# LOC100776871 Beta-hexosaminidase, Glycine max

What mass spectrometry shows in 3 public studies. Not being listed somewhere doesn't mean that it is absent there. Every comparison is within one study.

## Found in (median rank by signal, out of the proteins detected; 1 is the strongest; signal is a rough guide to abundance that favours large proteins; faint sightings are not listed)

• leaf	rank 640 of 1900 (1 study)
• alternative protein food	rank 1200 of 4300 (1 study)
• seed	rank 1900 of 3500 (1 study)